== Rattus norvegicus Utp6 UTP6 small subunit processome component [F1M805] ==

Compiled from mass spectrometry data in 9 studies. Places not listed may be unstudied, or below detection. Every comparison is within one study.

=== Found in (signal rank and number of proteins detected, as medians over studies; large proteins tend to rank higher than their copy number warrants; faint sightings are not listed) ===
• heart primordium | #1600 of 7200 (1 study)
• primitive heart tube | #2300 of 7100 (1 study)
• NR8383 cells | #3300 of 6000 (1 study)
• R28 cells | #2800 of 4200 (1 study)
• bone marrow mesenchymal stromal cells | #3800 of 7300 (1 study)
• INS-1E cells | #6500 of 10000 (1 study)

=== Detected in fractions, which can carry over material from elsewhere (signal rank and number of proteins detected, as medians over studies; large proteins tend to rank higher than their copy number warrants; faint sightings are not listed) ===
• INS-1E cells, nucleus | #2100 of 9300 (1 study)

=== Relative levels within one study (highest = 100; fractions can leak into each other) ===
• fractions of INS-1E cells: nucleus 100, whole 8, membranes 8

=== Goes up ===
• bile acid diet (1% w/w, 10 days) vs control diet, in colonic epithelial cells isolated from male Wistar Munich rats: 1.3x (n=5)
• NHE6 knockout vs wild type, in hippocampus of young (1.5-month-old) male rats: 1.3x (n=7)
• 3 days of differentiation vs undifferentiated myoblasts, in membrane-enriched fraction of rat L6 myoblast cell line differentiated into myotubes: 1.5x (n=3)
• 7-day myotubes vs undifferentiated myoblasts, in membrane-enriched fraction of rat L6 myoblast cell line differentiated into myotubes: 1.5x (n=3)
• Tbx18 transduction vs GFP transduction, in neonatal rat ventricular myocytes in culture: 1.6x (n=5)

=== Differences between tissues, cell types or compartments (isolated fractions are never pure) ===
• nucleus vs total lysate, in Rattus norvegicus INS-1E cells: 11x higher (n=3)